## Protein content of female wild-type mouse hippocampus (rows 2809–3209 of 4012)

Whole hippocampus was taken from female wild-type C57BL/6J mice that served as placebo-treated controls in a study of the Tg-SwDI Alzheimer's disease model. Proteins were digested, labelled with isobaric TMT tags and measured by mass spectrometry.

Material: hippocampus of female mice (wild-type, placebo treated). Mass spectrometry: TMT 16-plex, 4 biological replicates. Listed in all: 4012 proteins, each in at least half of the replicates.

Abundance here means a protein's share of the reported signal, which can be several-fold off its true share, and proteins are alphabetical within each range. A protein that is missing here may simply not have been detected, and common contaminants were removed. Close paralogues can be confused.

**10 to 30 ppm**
gene	name
Aass	Alpha-aminoadipic semialdehyde synthase, mitochondrial
Abcd3	ATP-binding cassette sub-family D member 3
Abhd4	(Lyso)-N-acylphosphatidylethanolamine lipase
Abl2	Tyrosine-protein kinase ABL2
Acot1	Acyl-coenzyme A thioesterase 1
Acsf3	Malonate--CoA ligase ACSF3, mitochondrial
Acsl4	Long-chain-fatty-acid--CoA ligase 4
Acvr1b	Activin receptor type-1B
Adar	Double-stranded RNA-specific adenosine deaminase
Adcy1	Adenylate cyclase type 1
Adrm1	Proteasomal ubiquitin receptor ADRM1
Agpat1	1-acyl-sn-glycerol-3-phosphate acyltransferase alpha
Agtpbp1	Cytosolic carboxypeptidase 1
Ahi1	Jouberin
Akr1b7	Aldo-keto reductase family 1 member B7
Akt2	RAC-beta serine/threonine-protein kinase
Aldh4a1	Delta-1-pyrroline-5-carboxylate dehydrogenase, mitochondrial
Alg1	Chitobiosyldiphosphodolichol beta-mannosyltransferase
Amt	Aminomethyltransferase, mitochondrial
Ankle2	Ankyrin repeat and LEM domain-containing protein 2
Apba2	Amyloid-beta A4 precursor protein-binding family A member 2
Apc	Adenomatous polyposis coli protein
Apex1	DNA repair nuclease/redox regulator APEX1
Arhgef17	Rho guanine nucleotide exchange factor 17
Arsa	Arylsulfatase A
Aspscr1	Tether containing UBX domain for GLUT4
Atp13a1	Endoplasmic reticulum transmembrane helix translocase
Atp6ap1	V-type proton ATPase subunit S1
Atp6v1g1	V-type proton ATPase subunit G 1
Atp9a	Probable phospholipid-transporting ATPase IIA
B2m	Beta-2-microglobulin
Babam2	BRISC and BRCA1-A complex member 2
Bcam	Basal cell adhesion molecule
Bcat2	Branched-chain-amino-acid aminotransferase, mitochondrial
Bckdha	2-oxoisovalerate dehydrogenase subunit alpha, mitochondrial
Bckdk	Branched-chain alpha-ketoacid dehydrogenase kinase
Borcs7	BLOC-1-related complex subunit 7
C9orf72	Guanine nucleotide exchange factor C9orf72 homolog
Ca14	Carbonic anhydrase 14
Cab39l	Calcium-binding protein 39-like
Cacna1a	Voltage-dependent P/Q-type calcium channel subunit alpha-1A
Cacng3	Voltage-dependent calcium channel gamma-3 subunit
Camkk2	Calcium/calmodulin-dependent protein kinase kinase 2
Cbarp	Voltage-dependent calcium channel beta subunit-associated regulatory protein
Cc2d1a	Coiled-coil and C2 domain-containing protein 1A
Ccm2	Cerebral cavernous malformations protein 2 homolog
Ccsap	Centriole, cilia and spindle-associated protein
Cd180	CD180 antigen
Cd200	OX-2 membrane glycoprotein
Cd34	Hematopoietic progenitor cell antigen CD34
Cdc23	Cell division cycle protein 23 homolog
Cdc42ep4	Cdc42 effector protein 4
Cdc5l	Cell division cycle 5-like protein
Cdk18	Cyclin-dependent kinase 18
Chd4	Chromodomain-helicase-DNA-binding protein 4
Chp1	Calcineurin B homologous protein 1
Chtop	Chromatin target of PRMT1 protein
Ciao1	Probable cytosolic iron-sulfur protein assembly protein CIAO1
Cit	Citron Rho-interacting kinase
Clic1	Chloride intracellular channel protein 1
Clpb	Mitochondrial disaggregase
Cnot10	CCR4-NOT transcription complex subunit 10
Cnpy2	Protein canopy homolog 2
Commd2	COMM domain-containing protein 2
Commd9	COMM domain-containing protein 9
Comtd1	Catechol O-methyltransferase domain-containing protein 1
Copz1	Coatomer subunit zeta-1
Cpne5	Copine-5
Cpox	Oxygen-dependent coproporphyrinogen-III oxidase, mitochondrial
Cr1l	Complement component receptor 1-like protein
Crocc	Rootletin
Crot	Peroxisomal carnitine O-octanoyltransferase
Crtac1	Cartilage acidic protein 1
Csnk1e	Casein kinase I isoform epsilon
Cth	Cystathionine gamma-lyase
Ctps2	CTP synthase 2
Ctsl	Procathepsin L
Cul4b	Cullin-4B
Cybc1	Cytochrome b-245 chaperone 1
Cyp4f14	Leukotriene-B4 omega-hydroxylase 3
Cyth2	Cytohesin-2
Daam1	Disheveled-associated activator of morphogenesis 1
Ddi2	Protein DDI1 homolog 2
Dennd11	DENN domain-containing protein 11
Dennd5a	DENN domain-containing protein 5A
Dhodh	Dihydroorotate dehydrogenase (quinone), mitochondrial
Dhrs7	Dehydrogenase/reductase SDR family member 7
Diras1	GTP-binding protein Di-Ras1
Dkc1	H/ACA ribonucleoprotein complex subunit DKC1
Dnajb1	DnaJ homolog subfamily B member 1
Dnajc16	DnaJ homolog subfamily C member 16
Dnajc3	DnaJ homolog subfamily C member 3
Dock10	Dedicator of cytokinesis protein 10
Dock2	Dedicator of cytokinesis protein 2
Dock7	Dedicator of cytokinesis protein 7
Dpm1	Dolichol-phosphate mannosyltransferase subunit 1
Dtymk	Thymidylate kinase
Edc3	Enhancer of mRNA-decapping protein 3
Edc4	Enhancer of mRNA-decapping protein 4
Egfr	Epidermal growth factor receptor
Ehd4	EH domain-containing protein 4
Eif1b	Eukaryotic translation initiation factor 1b
Eif4e2	Eukaryotic translation initiation factor 4E type 2
Eif5a2	Eukaryotic translation initiation factor 5A-2
Elavl3	ELAV-like protein 3
Emc8	ER membrane protein complex subunit 8
Eml1	Echinoderm microtubule-associated protein-like 1
Enpp1	Ectonucleotide pyrophosphatase/phosphodiesterase family member 1
Enpp5	Ectonucleotide pyrophosphatase/phosphodiesterase family member 5
Ephb2	Ephrin type-B receptor 2
Erc1	ELKS/Rab6-interacting/CAST family member 1
Esyt1	Extended synaptotagmin-1
Esyt2	Extended synaptotagmin-2
Exosc4	Exosome complex component RRP41
Faf1	FAS-associated factor 1
Fam114a2	Protein FAM114A2
Fam120b	Constitutive coactivator of peroxisome proliferator-activated receptor gamma
Fam131b	Protein FAM131B
Fam171a2	Protein FAM171A2
Fbxo22	F-box only protein 22
Fgb	Fibrinogen beta chain
Fhl1	Four and a half LIM domains protein 1
Fkbp5	Peptidyl-prolyl cis-trans isomerase FKBP5
Flii	Protein flightless-1 homolog
Fmn2	Formin-2
Folh1	Glutamate carboxypeptidase 2
Frmpd4	FERM and PDZ domain-containing protein 4
Gabarapl1	Gamma-aminobutyric acid receptor-associated protein-like 1
Gabra3	Gamma-aminobutyric acid receptor subunit alpha-3
Gabrb3	Gamma-aminobutyric acid receptor subunit beta-3
Gadd45gip1	Large ribosomal subunit protein mL64
Galnt16	Polypeptide N-acetylgalactosaminyltransferase 16
Gdpgp1	GDP-D-glucose phosphorylase 1
Gemin5	Gem-associated protein 5
Gfra1	GDNF family receptor alpha-1
Gga1	ADP-ribosylation factor-binding protein GGA1
Ggps1	Geranylgeranyl pyrophosphate synthase
Gjc2	Gap junction gamma-2 protein
Glrx2	Glutaredoxin-2, mitochondrial
Gnai3	Guanine nucleotide-binding protein G(i) subunit alpha-3
Gopc	Golgi-associated PDZ and coiled-coil motif-containing protein
Gorasp2	Golgi reassembly-stacking protein 2
Gpam	Glycerol-3-phosphate acyltransferase 1, mitochondrial
Gpt	Alanine aminotransferase 1
Gpt2	Alanine aminotransferase 2
Guk1	Guanylate kinase
Gyg1	Glycogenin-1
H1-3	Histone H1.3
Hap1	Huntingtin-associated protein 1
Hapln4	Hyaluronan and proteoglycan link protein 4
Hax1	HCLS1-associated protein X-1
Hdac1	Histone deacetylase 1
Hip1	Huntingtin-interacting protein 1
Hpx	Hemopexin
Igsf21	Immunoglobulin superfamily member 21
Isca2	Iron-sulfur cluster assembly 2 homolog, mitochondrial
Iscu	Iron-sulfur cluster assembly enzyme ISCU
Itga6	Integrin alpha-6
Itgb1	Integrin beta-1
Jakmip3	Janus kinase and microtubule-interacting protein 3
Jam3	Junctional adhesion molecule C
Kcnb1	Potassium voltage-gated channel subfamily B member 1
Kcnip4	Kv channel-interacting protein 4
Kcnn2	Small conductance calcium-activated potassium channel protein 2
Kcnq2	Potassium voltage-gated channel subfamily KQT member 2
Kctd21	BTB/POZ domain-containing protein KCTD21
Kiaa1671	Uncharacterized protein KIAA1671
Kifc2	Kinesin-like protein KIFC2
Krt7	Keratin, type II cytoskeletal 7
Kyat3	Kynurenine--oxoglutarate transaminase 3
Lactb2	Endoribonuclease LACTB2
Lama1	Laminin subunit alpha-1
Lamp2	Lysosome-associated membrane glycoprotein 2
Lamtor2	Ragulator complex protein LAMTOR2
Larp1	La-related protein 1
Lgi3	Leucine-rich repeat LGI family member 3
Lgi4	Leucine-rich repeat LGI family member 4
Lin7c	Protein lin-7 homolog C
Lpgat1	Acyl-CoA:lysophosphatidylglycerol acyltransferase 1
Lrrc40	Leucine-rich repeat-containing protein 40
Lrrc8b	Volume-regulated anion channel subunit LRRC8B
Lrrc8d	Volume-regulated anion channel subunit LRRC8D
Lrrtm4	Leucine-rich repeat transmembrane neuronal protein 4
Lsm2	U6 snRNA-associated Sm-like protein LSm2
Luc7l	Putative RNA-binding protein Luc7-like 1
Lyst	Lysosomal-trafficking regulator
Man1b1	Endoplasmic reticulum mannosyl-oligosaccharide 1,2-alpha-mannosidase
Map7	Ensconsin
Mapk8ip1	C-Jun-amino-terminal kinase-interacting protein 1
Matk	Megakaryocyte-associated tyrosine-protein kinase
Mboat7	Membrane-bound acylglycerophosphatidylinositol O-acyltransferase MBOAT7
Mcee	Methylmalonyl-CoA epimerase, mitochondrial
Mertk	Tyrosine-protein kinase Mer
Mipep	Mitochondrial intermediate peptidase
Mix23	Protein MIX23
Mlec	Malectin
Mlycd	Malonyl-CoA decarboxylase, mitochondrial
Mprip	Myosin phosphatase Rho-interacting protein
Mri1	Methylthioribose-1-phosphate isomerase
Mrpl39	Large ribosomal subunit protein mL39
Mrpl43	Large ribosomal subunit protein mL43
Mrpl46	Large ribosomal subunit protein mL46
Mrps9	Small ribosomal subunit protein uS9m
Mrrf	Ribosome-recycling factor, mitochondrial
Mrs2	Magnesium transporter MRS2 homolog, mitochondrial
Msrb2	Methionine-R-sulfoxide reductase B2, mitochondrial
Mycbp2	E3 ubiquitin-protein ligase MYCBP2
Mydgf	Myeloid-derived growth factor
Myg1	MYG1 exonuclease
Naga	Alpha-N-acetylgalactosaminidase
Nck2	Cytoplasmic protein NCK2
Ndufaf2	NADH dehydrogenase [ubiquinone] 1 alpha subcomplex assembly factor 2
Ndufaf7	Protein arginine methyltransferase NDUFAF7, mitochondrial
Necab1	N-terminal EF-hand calcium-binding protein 1
Nid2	Nidogen-2
Nlgn1	Neuroligin-1
Nme3	Nucleoside diphosphate kinase 3
Nqo1	NAD(P)H dehydrogenase [quinone] 1
Nt5c1a	Cytosolic 5'-nucleotidase 1A
Nt5c2	Cytosolic purine 5'-nucleotidase
Ntng2	Netrin-G2
Nudt10	Diphosphoinositol polyphosphate phosphohydrolase 3-alpha
Nudt16	U8 snoRNA-decapping enzyme
Nup107	Nuclear pore complex protein Nup107
Nup54	Nuclear pore complex protein Nup54
Nup62	Nuclear pore glycoprotein p62
Nup98	Nuclear pore complex protein Nup98-Nup96
Opa3	Optic atrophy 3 protein homolog
Opalin	Opalin
Oxa1l	Mitochondrial inner membrane protein OXA1L
Oxsm	3-oxoacyl-[acyl-carrier-protein] synthase, mitochondrial
Parp1	Poly [ADP-ribose] polymerase 1
Pcbd2	Pterin-4-alpha-carbinolamine dehydratase 2
Pcdhga4	Protocadherin gamma-A4
Pcnp	PEST proteolytic signal-containing nuclear protein
Pcp4l1	Purkinje cell protein 4-like protein 1
Pdcl3	Phosducin-like protein 3
Pde4c	3',5'-cyclic-AMP phosphodiesterase 4C
Pde8a	High affinity cAMP-specific and IBMX-insensitive 3',5'-cyclic phosphodiesterase 8A
Pelo	Protein pelota homolog
Pfdn5	Prefoldin subunit 5
Pfkfb2	6-phosphofructo-2-kinase/fructose-2,6-bisphosphatase 2
Pgm3	Phosphoacetylglucosamine mutase
Pgrmc2	Membrane-associated progesterone receptor component 2
Phka1	Phosphorylase b kinase regulatory subunit alpha, skeletal muscle isoform
Phyhd1	Phytanoyl-CoA dioxygenase domain-containing protein 1
Pik3cb	Phosphatidylinositol 4,5-bisphosphate 3-kinase catalytic subunit beta isoform
Pitpnb	Phosphatidylinositol transfer protein beta isoform
Pla2g15	Lysosomal phospholipase A and acyltransferase
Plcg1	1-phosphatidylinositol 4,5-bisphosphate phosphodiesterase gamma-1
Plch1	1-phosphatidylinositol 4,5-bisphosphate phosphodiesterase eta-1
Pld2	Phospholipase D2
Plxdc1	Plexin domain-containing protein 1
Plxdc2	Plexin domain-containing protein 2
Plxnd1	Plexin-D1
Pnkd	Probable thioesterase PNKD
Pnpla8	Calcium-independent phospholipase A2-gamma
Poldip2	Polymerase delta-interacting protein 2
Ppcs	Phosphopantothenate--cysteine ligase
Ppm1g	Protein phosphatase 1G
Ppm1l	Protein phosphatase 1L
Ppp2r2c	Serine/threonine-protein phosphatase 2A 55 kDa regulatory subunit B gamma isoform
Ppp2r2d	Serine/threonine-protein phosphatase 2A 55 kDa regulatory subunit B delta isoform
Prkag1	5'-AMP-activated protein kinase subunit gamma-1
Prpf31	U4/U6 small nuclear ribonucleoprotein Prp31
Ptcd3	Small ribosomal subunit protein mS39
Ptk2	Focal adhesion kinase 1
Ptpn5	Tyrosine-protein phosphatase non-receptor type 5
Ptpre	Receptor-type tyrosine-protein phosphatase epsilon
Ptprk	Receptor-type tyrosine-protein phosphatase kappa
Ptprn	Receptor-type tyrosine-protein phosphatase-like N
Pts	6-pyruvoyl tetrahydrobiopterin synthase
Purg	Purine-rich element-binding protein gamma
Pycard	Apoptosis-associated speck-like protein containing a CARD
Rab11fip5	Rab11 family-interacting protein 5
Rab23	Ras-related protein Rab-23
Rabgap1l	Rab GTPase-activating protein 1-like
Rae1	mRNA export factor
Ralyl	RNA-binding Raly-like protein
Ranbp10	Ran-binding protein 10
Ranbp6	Ran-binding protein 6
Rap2c	Ras-related protein Rap-2c
Rb1cc1	RB1-inducible coiled-coil protein 1
Rbm14	RNA-binding protein 14
Rbm17	Splicing factor 45
Rbmx	RNA-binding motif protein, X chromosome
Reep2	Receptor expression-enhancing protein 2
Rgs10	Regulator of G-protein signaling 10
Rimbp2	RIMS-binding protein 2
Rimoc1	RAB7A-interacting MON1-CCZ1 complex subunit 1
Rlbp1	Retinaldehyde-binding protein 1
Rnf126	E3 ubiquitin-protein ligase RNF126
Rnps1	RNA-binding protein with serine-rich domain 1
Robo1	Roundabout homolog 1
Rpl22l1	Ribosomal protein eL22-like 1
Rps15	Small ribosomal subunit protein uS19
Rps27l	Small ribosomal subunit protein eS27-like
Rsu1	Ras suppressor protein 1
Rtn4ip1	NAD(P)H oxidoreductase RTN4IP1, mitochondrial
Rtn4rl2	Reticulon-4 receptor-like 2
Rwdd2a	RWD domain-containing protein 2A
Sar1b	Small COPII coat GTPase SAR1B
Sardh	Sarcosine dehydrogenase, mitochondrial
Sars2	Serine--tRNA ligase, mitochondrial
Scn3b	Sodium channel regulatory subunit beta-3
Sco1	Protein SCO1 homolog, mitochondrial
Scyl1	N-terminal kinase-like protein
Sdhd	Succinate dehydrogenase [ubiquinone] cytochrome b small subunit, mitochondrial
Sec23b	Protein transport protein Sec23B
Sec63	Translocation protein SEC63 homolog
Sel1l	Protein sel-1 homolog 1
Sema4b	Semaphorin-4B
Sema4d	Semaphorin-4D
Sema7a	Semaphorin-7A
Serbp1	SERPINE1 mRNA-binding protein 1
Sf3b5	Splicing factor 3B subunit 5
Sf3b6	Splicing factor 3B subunit 6
Sh3glb1	Endophilin-B1
Sh3kbp1	SH3 domain-containing kinase-binding protein 1
Slc12a6	Solute carrier family 12 member 6
Slc25a14	Brain mitochondrial carrier protein 1
Slc25a25	Mitochondrial adenyl nucleotide antiporter SLC25A25
Slc2a13	Proton myo-inositol cotransporter
Slc30a1	Proton-coupled zinc antiporter SLC30A1
Slc39a10	Zinc transporter ZIP10
Slc4a7	Sodium bicarbonate cotransporter 3
Slitrk5	SLIT and NTRK-like protein 5
Slmap	Sarcolemmal membrane-associated protein
Smad1	Mothers against decapentaplegic homolog 1
Smcr8	Guanine nucleotide exchange protein SMCR8
Smpd3	Sphingomyelin phosphodiesterase 3
Sncg	Gamma-synuclein
Snrnp40	U5 small nuclear ribonucleoprotein 40 kDa protein
Snrpa	U1 small nuclear ribonucleoprotein A
Snrpb2	U2 small nuclear ribonucleoprotein B''
Sntb1	Beta-1-syntrophin
Snx9	Sorting nexin-9
Spcs2	Signal peptidase complex subunit 2
Spg7	Mitochondrial inner membrane m-AAA protease component paraplegin
Spon1	Spondin-1
Srp9	Signal recognition particle 9 kDa protein
Ssrp1	FACT complex subunit SSRP1
Stambp	STAM-binding protein
Stim2	Stromal interaction molecule 2
Stt3a	Dolichyl-diphosphooligosaccharide--protein glycosyltransferase subunit STT3A
Stx6	Syntaxin-6
Stx8	Syntaxin-8
Sumo1	Small ubiquitin-related modifier 1
Suox	Sulfite oxidase, mitochondrial
Synj2bp	Synaptojanin-2-binding protein
Syt2	Synaptotagmin-2
Tagln2	Transgelin-2
Taok2	Serine/threonine-protein kinase TAO2
Tbc1d17	TBC1 domain family member 17
Tcf25	Ribosome quality control complex subunit TCF25
Them6	Protein THEM6
Tiam1	Rho guanine nucleotide exchange factor TIAM1
Tkfc	Triokinase/FMN cyclase
Tmco1	Calcium load-activated calcium channel
Tmed4	Transmembrane emp24 domain-containing protein 4
Tmem143	Transmembrane protein 143
Tmem177	Transmembrane protein 177
Tmod1	Tropomodulin-1
Tmpo	Lamina-associated polypeptide 2, isoforms beta/delta/epsilon/gamma
Top1	DNA topoisomerase 1
Trappc14	Trafficking protein particle complex subunit 14
Tsc2	Tuberin
Tspyl4	Testis-specific Y-encoded-like protein 4
Tstd3	Thiosulfate sulfurtransferase/rhodanese-like domain-containing protein 3
Ttc39c	Tetratricopeptide repeat protein 39C
Ttc9c	Tetratricopeptide repeat protein 9C
Txnrd2	Thioredoxin reductase 2, mitochondrial
Ube2b	Ubiquitin-conjugating enzyme E2 B
Ube2i	SUMO-conjugating enzyme UBC9
Ube2j1	Ubiquitin-conjugating enzyme E2 J1
Ube2q1	Ubiquitin-conjugating enzyme E2 Q1
Ube2z	Ubiquitin-conjugating enzyme E2 Z
Ubl3	Ubiquitin-like protein 3
Ubl4a	Ubiquitin-like protein 4A
Ubtf	Nucleolar transcription factor 1
Ubxn4	UBX domain-containing protein 4
Uchl5	Ubiquitin carboxyl-terminal hydrolase isozyme L5
Uckl1	Uridine-cytidine kinase-like 1
Uevld	Ubiquitin-conjugating enzyme E2 variant 3
Ufm1	Ubiquitin-fold modifier 1
Umps	Uridine 5'-monophosphate synthase
Unc5c	Netrin receptor UNC5C
Vars2	Valine--tRNA ligase, mitochondrial
Vav1	Proto-oncogene vav
Wbp11	WW domain-binding protein 11
Wdr59	GATOR2 complex protein WDR59
Wdr81	WD repeat-containing protein 81
Wdr82	WD repeat-containing protein 82
Wnk1	Serine/threonine-protein kinase WNK1
Xpr1	Solute carrier family 53 member 1
Yars2	Tyrosine--tRNA ligase, mitochondrial
Zdhhc17	Palmitoyltransferase ZDHHC17
Zdhhc5	Palmitoyltransferase ZDHHC5
Zmiz1	Zinc finger MIZ domain-containing protein 1
Znf638	Zinc finger protein 638
Zwint	Outer kinetochore KNL1 complex subunit ZWINT